# Sus scrofa EIF3H (Eukaryotic translation initiation factor 3 subunit H)

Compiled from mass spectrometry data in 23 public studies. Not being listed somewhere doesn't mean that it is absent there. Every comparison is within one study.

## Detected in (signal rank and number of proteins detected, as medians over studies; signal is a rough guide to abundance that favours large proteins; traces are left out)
• endometrium: no. 490 of 5100 (1 study)
• pancreas: no. 670 of 6000 (1 study)
• anterior pituitary cells: no. 860 of 6400 (1 study)
• pituitary gland: no. 950 of 6400 (1 study)
• liver: no. 900 of 5600 (1 study)
• peripheral blood mononuclear cells: no. 670 of 2800 (1 study)
• IPEC-J2 cells: no. 570 of 2000 (1 study)
• IPEC-J2 cells (Sus scrofa with Salmonella enterica): no. 690 of 2100 (1 study)
• left ventricle: no. 1100 of 5000 (1 study)
• left atrium: no. 1100 of 5200 (1 study)
• right atrium: no. 1200 of 5200 (1 study)
• right ventricle: no. 1200 of 5000 (1 study)
• jejunum: no. 1000 of 3500 (1 study)
• airway leukocytes: no. 890 of 2400 (1 study)
• fermented sausage (Sus scrofa with Lactococcus lactis): no. 810 of 1900 (1 study)
• longissimus dorsi muscle: no. 1400 of 5100 (1 study)
• skeletal muscle: no. 1100 of 3000 (1 study)
• distal colon: no. 1100 of 3200 (1 study)
• granulosa cells: no. 1200 of 3700 (2 studies, 860 to 1600)
• proximal colon: no. 1300 of 3500 (1 study)
• kidney: no. 1300 of 3300 (1 study)
• lung: no. 1400 of 4200 (2 studies, 1000 to 1800)
• cecum: no. 1400 of 3500 (1 study)
• breast: no. 1200 of 2200 (1 study)
• lung: no. 1700 of 4600 (1 study)
• lung lower lobe: no. 1400 of 3200 (1 study)
• lung upper lobe: no. 1400 of 2900 (1 study)
• duodenum: no. 1700 of 3500 (1 study)
• heart left ventricle: no. 1700 of 3500 (1 study)
• heart: no. 1500 of 2400 (1 study)
• stomach pylorus: no. 1700 of 3000 (1 study)
• ileum: no. 1800 of 3300 (1 study)
• caudate nucleus: no. 3000 of 5100 (1 study)
• cerebral cortex: no. 3000 of 4600 (1 study)